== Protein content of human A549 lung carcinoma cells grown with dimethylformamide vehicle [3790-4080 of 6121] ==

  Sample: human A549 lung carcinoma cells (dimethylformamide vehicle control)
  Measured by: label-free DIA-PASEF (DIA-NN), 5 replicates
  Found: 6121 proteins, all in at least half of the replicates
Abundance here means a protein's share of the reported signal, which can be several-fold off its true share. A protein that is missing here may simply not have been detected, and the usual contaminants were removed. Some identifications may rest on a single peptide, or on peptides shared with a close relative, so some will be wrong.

gene name,protein,abundance (ppm),detected in
ELOVL1,Very long chain fatty acid elongase 1,27,5/5
RABGEF1,Rab5 GDP/GTP exchange factor,27,5/5
EDARADD,Ectodysplasin-A receptor-associated adapter protein,26,5/5
ROMO1,Reactive oxygen species modulator 1,26,5/5
KIF23,Kinesin-like protein KIF23,26,5/5
GTPBP8,GTP-binding protein 8,26,5/5
MRPS6,Small ribosomal subunit protein bS6m,26,5/5
MPV17,Mitochondrial inner membrane protein Mpv17,26,5/5
TPPP,Tubulin polymerization-promoting protein,26,5/5
STRN3,Striatin-3,26,5/5
SMARCB1,SWI/SNF-related matrix-associated actin-dependent regulator of chromatin subfamily B member 1,26,5/5
TBCC,Tubulin-specific chaperone C,26,4/5
PUDP,Pseudouridine-5'-phosphatase,26,5/5
SH2D4A,SH2 domain-containing protein 4A,26,5/5
PRRC2A,Protein PRRC2A,26,5/5
PAK1IP1,p21-activated protein kinase-interacting protein 1,26,5/5
C15orf40,UPF0235 protein C15orf40,26,5/5
YIF1B,Protein YIF1B,26,5/5
ARSA,Arylsulfatase A,26,5/5
ARIH2,E3 ubiquitin-protein ligase ARIH2,26,5/5
TRAPPC11,Trafficking protein particle complex subunit 11,26,5/5
EXOC6B,Exocyst complex component 6B,26,5/5
CFAP74,Cilia- and flagella-associated protein 74,26,5/5
GNPAT,Dihydroxyacetone phosphate acyltransferase,26,5/5
CTIF,CBP80/20-dependent translation initiation factor,26,5/5
IFT52,Intraflagellar transport protein 52 homolog,26,5/5
MTCL1,Microtubule cross-linking factor 1,26,5/5
SNX9,Sorting nexin-9,26,5/5
GALNS,N-acetylgalactosamine-6-sulfatase,26,5/5
PRIM1,DNA primase small subunit,26,5/5
UBP1,Upstream-binding protein 1,26,5/5
NOC3L,Nucleolar complex protein 3 homolog,26,5/5
MRPL16,Large ribosomal subunit protein uL16m,26,5/5
ASRGL1,Isoaspartyl peptidase/L-asparaginase,26,5/5
CROT,Peroxisomal carnitine O-octanoyltransferase,26,5/5
STK39,STE20/SPS1-related proline-alanine-rich protein kinase,26,5/5
ALG8,"Dolichyl pyrophosphate Glc1Man9GlcNAc2 alpha-1,3-glucosyltransferase",26,5/5
ERCC2,General transcription and DNA repair factor IIH helicase subunit XPD,26,5/5
STAU2,Double-stranded RNA-binding protein Staufen homolog 2,26,5/5
SIGMAR1,Sigma non-opioid intracellular receptor 1,26,5/5
TBC1D22A,TBC1 domain family member 22A,26,5/5
DLG5,Disks large homolog 5,26,5/5
RBMS2,"RNA-binding motif, single-stranded-interacting protein 2",26,5/5
NUP42,Nucleoporin NUP42,26,5/5
HEMK2,Methyltransferase HEMK2,26,5/5
TAB1,TGF-beta-activated kinase 1 and MAP3K7-binding protein 1,26,5/5
RFK,Riboflavin kinase,26,5/5
CCDC22,Coiled-coil domain-containing protein 22,26,5/5
CLDN2,Claudin-2,26,5/5
DUSP11,RNA/RNP complex-1-interacting phosphatase,26,5/5
DUS3L,tRNA-dihydrouridine(47) synthase [NAD(P)(+)]-like,26,5/5
VRK3,Serine/threonine-protein kinase VRK3,26,5/5
SDHC,"Succinate dehydrogenase cytochrome b560 subunit, mitochondrial",26,5/5
WIPF2,WAS/WASL-interacting protein family member 2,26,5/5
KLC4,Kinesin light chain 4,26,5/5
ARHGEF40,Rho guanine nucleotide exchange factor 40,26,5/5
SDF4,45 kDa calcium-binding protein,26,5/5
LENG8,Leukocyte receptor cluster member 8,26,5/5
PBK,Lymphokine-activated killer T-cell-originated protein kinase,26,5/5
MET,Hepatocyte growth factor receptor,26,5/5
SUN1,SUN domain-containing protein 1,26,5/5
POLA2,DNA polymerase alpha subunit B,26,5/5
BPNT2,"Golgi-resident adenosine 3',5'-bisphosphate 3'-phosphatase",25,5/5
FAM120B,Constitutive coactivator of peroxisome proliferator-activated receptor gamma,25,5/5
YIPF3,Protein YIPF3,25,5/5
SSH3,Protein phosphatase Slingshot homolog 3,25,5/5
PPM1A,Protein phosphatase 1A,25,5/5
ATP5MJ,"ATP synthase F(0) complex subunit j, mitochondrial",25,5/5
DNAJC1,DnaJ homolog subfamily C member 1,25,5/5
LYAR,Cell growth-regulating nucleolar protein,25,5/5
ARFGAP2,ADP-ribosylation factor GTPase-activating protein 2,25,5/5
CSTF2T,Cleavage stimulation factor subunit 2 tau variant,25,5/5
UBE2S,Ubiquitin-conjugating enzyme E2 S,25,5/5
VPS37B,Vacuolar protein sorting-associated protein 37B,25,5/5
OPLAH,5-oxoprolinase,25,5/5
FHIP2B,FHF complex subunit HOOK-interacting protein 2B,25,5/5
URB1,Nucleolar pre-ribosomal-associated protein 1,25,5/5
PTER,N-acetyltaurine hydrolase,25,5/5
CLGN,Calmegin,25,5/5
SLC33A1,Acetyl-coenzyme A transporter 1,25,5/5
PTOV1,Prostate tumor-overexpressed gene 1 protein,25,5/5
STAT6,Signal transducer and activator of transcription 6,25,5/5
PTPRA,Receptor-type tyrosine-protein phosphatase alpha,25,5/5
RNF126,E3 ubiquitin-protein ligase RNF126,25,5/5
HYKK,Hydroxylysine kinase,25,5/5
ASL,Argininosuccinate lyase,25,5/5
ARL6IP4,ADP-ribosylation factor-like protein 6-interacting protein 4,25,5/5
CLU,Clusterin,25,5/5
BAZ1A,Bromodomain adjacent to zinc finger domain protein 1A,25,5/5
ATG4B,Cysteine protease ATG4B,25,5/5
BLTP2,Bridge-like lipid transfer protein family member 2,25,5/5
ZC3H18,Zinc finger CCCH-type containing 18,25,5/5
KLHL10,Kelch-like protein 10,25,3/5
NUP43,Nucleoporin Nup43,25,5/5
NGEF,Ephexin-1,25,5/5
HEATR6,HEAT repeat-containing protein 6,25,5/5
CHCHD1,Small ribosomal subunit protein mS37,25,5/5
PAWR,PRKC apoptosis WT1 regulator protein,25,5/5
KNOP1,Lysine-rich nucleolar protein 1,25,5/5
TAOK1,Serine/threonine-protein kinase TAO1,25,5/5
DDX20,Probable ATP-dependent RNA helicase DDX20,25,5/5
VPS26B,Vacuolar protein sorting-associated protein 26B,25,5/5
RAF1,RAF proto-oncogene serine/threonine-protein kinase,25,4/5
EHBP1L1,EH domain-binding protein 1-like protein 1,25,5/5
DUS2,tRNA-dihydrouridine(20) synthase [NAD(P)+]-like,25,5/5
PDS5B,Sister chromatid cohesion protein PDS5 homolog B,25,5/5
IFRD2,Interferon-related developmental regulator 2,25,5/5
RNMT,mRNA cap guanine-N(7) methyltransferase,25,5/5
EPS15L1,Epidermal growth factor receptor substrate 15-like 1,25,5/5
EIF2B4,Translation initiation factor eIF2B subunit delta,25,5/5
ABRAXAS2,BRISC complex subunit Abraxas 2,25,5/5
ACSS2,"Acetyl-coenzyme A synthetase, cytoplasmic",25,5/5
PIK3R4,Phosphoinositide 3-kinase regulatory subunit 4,25,5/5
PDZD8,PDZ domain-containing protein 8,25,5/5
PI4K2A,Phosphatidylinositol 4-kinase type 2-alpha,25,5/5
HTRA2,"Serine protease HTRA2, mitochondrial",25,5/5
MMTAG2,Multiple myeloma tumor-associated protein 2,25,5/5
ANO6,Anoctamin-6,25,5/5
CLMN,Calmin,25,5/5
TBP,TATA-box-binding protein,25,5/5
USP47,Ubiquitin carboxyl-terminal hydrolase 47,25,5/5
SMAP,Small acidic protein,25,5/5
RINT1,RAD50-interacting protein 1,25,5/5
WASHC3,WASH complex subunit 3,25,5/5
ICMT,Protein-S-isoprenylcysteine O-methyltransferase,25,5/5
STK11IP,Serine/threonine-protein kinase 11-interacting protein,25,5/5
ABHD4,(Lyso)-N-acylphosphatidylethanolamine lipase,25,5/5
RPS6KB2,Ribosomal protein S6 kinase beta-2,25,5/5
MYL6B,Myosin light chain 6B,25,5/5
LAMC1,Laminin subunit gamma-1,25,5/5
BICC1,Protein bicaudal C homolog 1,25,5/5
WRNIP1,ATPase WRNIP1,25,5/5
FKBP11,Peptidyl-prolyl cis-trans isomerase FKBP11,25,5/5
CDC34,Ubiquitin-conjugating enzyme E2 R1,25,5/5
MT-CYB,Cytochrome b,25,4/5
AGO2,Protein argonaute-2,25,5/5
GABARAPL2,Gamma-aminobutyric acid receptor-associated protein-like 2,25,5/5
TFIP11,Tuftelin-interacting protein 11,25,5/5
CAMSAP3,Calmodulin-regulated spectrin-associated protein 3,25,5/5
FCHSD1,F-BAR and double SH3 domains protein 1,25,5/5
RIC1,Guanine nucleotide exchange factor subunit RIC1,25,5/5
CHMP6,Charged multivesicular body protein 6,24,5/5
MYH14,Myosin-14,24,5/5
VPS13A,Intermembrane lipid transfer protein VPS13A,24,5/5
TAF15,TATA-binding protein-associated factor 2N,24,5/5
CWC25,Pre-mRNA-splicing factor CWC25 homolog,24,5/5
ZDHHC13,Palmitoyltransferase ZDHHC13,24,5/5
FXR2,FMR1 autosomal homolog 2,24,5/5
ZFC3H1,Zinc finger C3H1 domain-containing protein,24,5/5
MRPL18,Large ribosomal subunit protein uL18m,24,5/5
MGME1,Mitochondrial genome maintenance exonuclease 1,24,5/5
TBC1D31,TBC1 domain family member 31,24,5/5
DOP1B,Protein DOP1B,24,5/5
TOR3A,Torsin-3A,24,5/5
ZZEF1,Zinc finger ZZ-type and EF-hand domain-containing protein 1,24,5/5
TYMS,Thymidylate synthase,24,5/5
CUX1,Homeobox protein cut-like 1,24,5/5
CUEDC1,CUE domain-containing protein 1,24,5/5
ZWILCH,Protein zwilch homolog,24,5/5
RNF14,E3 ubiquitin-protein ligase RNF14,24,5/5
EPHB4,Ephrin type-B receptor 4,24,5/5
TAF6,Transcription initiation factor TFIID subunit 6,24,5/5
FKBP5,Peptidyl-prolyl cis-trans isomerase FKBP5,24,5/5
IFI30,Gamma-interferon-inducible lysosomal thiol reductase,24,5/5
SSU72,RNA polymerase II subunit A C-terminal domain phosphatase SSU72,24,5/5
UBR2,E3 ubiquitin-protein ligase UBR2,24,5/5
WDR72,WD repeat-containing protein 72,24,5/5
ITCH,E3 ubiquitin-protein ligase Itchy homolog,24,5/5
DYNC2I2,Cytoplasmic dynein 2 intermediate chain 2,24,5/5
TRAF2,TNF receptor-associated factor 2,24,5/5
URGCP,Up-regulator of cell proliferation,24,5/5
ATP8B1,Phospholipid-transporting ATPase IC,24,4/5
INTS13,Integrator complex subunit 13,24,5/5
CDK8,Cyclin-dependent kinase 8,24,5/5
RBM34,RNA-binding protein 34,24,5/5
ZFYVE19,Abscission/NoCut checkpoint regulator,24,5/5
FAM120C,Constitutive coactivator of PPAR-gamma-like protein 2,24,5/5
TIMELESS,Protein timeless homolog,24,5/5
ADD2,Beta-adducin,24,5/5
USP25,Ubiquitin carboxyl-terminal hydrolase 25,24,5/5
AUH,"Methylglutaconyl-CoA hydratase, mitochondrial",24,5/5
NSL1,Kinetochore-associated protein NSL1 homolog,24,5/5
SLC16A1,Monocarboxylate transporter 1,24,5/5
N4BP1,NEDD4-binding protein 1,24,5/5
UHRF1,E3 ubiquitin-protein ligase UHRF1,24,5/5
SPAST,Spastin,24,5/5
PADI1,Protein-arginine deiminase type-1,24,5/5
ABLIM1,Actin binding LIM protein 1,24,5/5
GRK2,Beta-adrenergic receptor kinase 1,24,5/5
HSPB8,Heat shock protein beta-8,24,3/5
PRR14,Proline-rich protein 14,24,4/5
SLC39A11,Zinc transporter ZIP11,24,5/5
OCRL,Inositol polyphosphate 5-phosphatase OCRL,24,5/5
ADNP,Activity-dependent neuroprotector homeobox protein,24,5/5
SCRN2,Secernin-2,24,5/5
TBC1D24,TBC1 domain family member 24,24,5/5
PANX1,Pannexin-1,24,5/5
BSDC1,BSD domain-containing protein 1,24,5/5
HERC1,Probable E3 ubiquitin-protein ligase HERC1,24,5/5
TACC2,Transforming acidic coiled-coil containing protein 2,24,5/5
DNAL1,Dynein axonemal light chain 1,24,5/5
CUSTOS,Protein CUSTOS,24,5/5
SNX17,Sorting nexin-17,24,5/5
POLE3,DNA polymerase epsilon subunit 3,24,5/5
THEM6,Protein THEM6,24,5/5
XYLT2,Xylosyltransferase 2,24,3/5
RAB3D,Ras-related protein Rab-3D,24,5/5
RBM19,Probable RNA-binding protein 19,24,5/5
DAG1,Dystroglycan 1,24,5/5
RANBP6,Ran-binding protein 6,24,5/5
STX4,Syntaxin-4,24,5/5
TUSC3,Dolichyl-diphosphooligosaccharide--protein glycosyltransferase subunit TUSC3,24,5/5
DHX33,ATP-dependent RNA helicase DHX33,24,5/5
LAMB2,Laminin subunit beta-2,24,5/5
HERC2,E3 ubiquitin-protein ligase HERC2,24,5/5
GCNT3,"Beta-1,3-galactosyl-O-glycosyl-glycoprotein beta-1,6-N-acetylglucosaminyltransferase 3",24,5/5
RB1CC1,RB1-inducible coiled-coil protein 1,24,5/5
ARMC1,Armadillo repeat-containing protein 1,24,5/5
SIL1,Nucleotide exchange factor SIL1,24,5/5
FIS1,Mitochondrial fission 1 protein,23,5/5
SORBS3,Vinexin,23,5/5
HPS3,BLOC-2 complex member HPS3,23,5/5
SCAMP4,Secretory carrier-associated membrane protein 4,23,5/5
H6PD,GDH/6PGL endoplasmic bifunctional protein,23,5/5
TRIP6,Thyroid receptor-interacting protein 6,23,5/5
DNAJB6,DnaJ homolog subfamily B member 6,23,5/5
NUFIP2,FMR1-interacting protein NUFIP2,23,5/5
SPRYD4,SPRY domain-containing protein 4,23,5/5
TMEM179B,Transmembrane protein 179B,23,5/5
CXXC1,CXXC-type zinc finger protein 1,23,5/5
NFKBIB,NF-kappa-B inhibitor beta,23,4/5
VPS16,Vacuolar protein sorting-associated protein 16 homolog,23,5/5
AURKA,Aurora kinase A,23,5/5
POLD4,DNA polymerase delta subunit 4,23,5/5
ELMO2,Engulfment and cell motility protein 2,23,5/5
UBR1,E3 ubiquitin-protein ligase UBR1,23,5/5
NIPBL,Nipped-B-like protein,23,5/5
CRYZL1,Quinone oxidoreductase-like protein 1,23,5/5
ABCB8,Mitochondrial potassium channel ATP-binding subunit,23,5/5
HMGN3,High mobility group nucleosome-binding domain-containing protein 3,23,5/5
GOLGA5,Golgin subfamily A member 5,23,5/5
ENDOG,"Endonuclease G, mitochondrial",23,5/5
HSF1,Heat shock factor protein 1,23,5/5
CHM,Rab proteins geranylgeranyltransferase component A 1,23,5/5
INTS10,Integrator complex subunit 10,23,5/5
CYTH3,Cytohesin-3,23,5/5
RCC1L,RCC1-like G exchanging factor-like protein,23,5/5
TESC,Calcineurin B homologous protein 3,23,5/5
TUBGCP3,Gamma-tubulin complex component 3,23,5/5
MT-ND4,NADH-ubiquinone oxidoreductase chain 4,23,5/5
HAUS4,HAUS augmin-like complex subunit 4,23,4/5
PIGG,"GPI ethanolamine phosphate transferase 2, catalytic subunit",23,5/5
MTFR1,Mitochondrial fission regulator 1,23,4/5
PTPN6,Tyrosine-protein phosphatase non-receptor type 6,23,5/5
YIPF5,Protein YIPF5,23,5/5
ATP2B4,Plasma membrane calcium-transporting ATPase 4,23,5/5
NFATC2IP,NFATC2-interacting protein,23,5/5
SURF2,Surfeit locus protein 2,23,5/5
TPD52L1,Tumor protein D53,23,5/5
KIF13A,Kinesin-like protein KIF13A,23,5/5
STX12,Syntaxin-12,23,5/5
ABHD16A,Phosphatidylserine lipase ABHD16A,23,5/5
RP2,Protein XRP2,23,5/5
ARFIP2,Arfaptin-2,23,5/5
CERCAM,Inactive glycosyltransferase 25 family member 3,23,5/5
YTHDF2,YTH domain-containing family protein 2,23,5/5
GDPD1,Lysophospholipase D GDPD1,23,5/5
GPC1,Glypican-1,23,5/5
POLR1D,DNA-directed RNA polymerases I and III subunit RPAC2,23,5/5
BST1,ADP-ribosyl cyclase/cyclic ADP-ribose hydrolase 2,23,5/5
EXOSC5,Exosome complex component RRP46,23,5/5
AAMP,Angio-associated migratory cell protein,23,5/5
GPRC5C,G-protein coupled receptor family C group 5 member C,23,5/5
CDK16,Cyclin-dependent kinase 16,23,5/5
GNB1L,Guanine nucleotide-binding protein subunit beta-like protein 1,23,5/5
DMXL2,DmX-like protein 2,23,5/5
RWDD4,RWD domain-containing protein 4,23,5/5
DNAJC10,DnaJ homolog subfamily C member 10,23,5/5
PSMB8,Proteasome subunit beta type-8,23,5/5
PURB,Transcriptional regulator protein Pur-beta,23,5/5
ARHGEF11,Rho guanine nucleotide exchange factor 11,23,5/5
PHAF1,Phagosome assembly factor 1,23,5/5
ZNF598,E3 ubiquitin-protein ligase ZNF598,23,5/5
ZC3H14,Zinc finger CCCH domain-containing protein 14,23,5/5
MTMR14,"Phosphatidylinositol-3,5-bisphosphate 3-phosphatase MTMR14",23,5/5
KLHL11,Kelch-like protein 11,23,5/5
TDRP,Testis development-related protein,23,5/5
HS1BP3,HCLS1-binding protein 3,23,5/5
INO80C,INO80 complex subunit C,23,5/5
FAM91A1,Protein FAM91A1,23,5/5
SMG1,Serine/threonine-protein kinase SMG1,23,5/5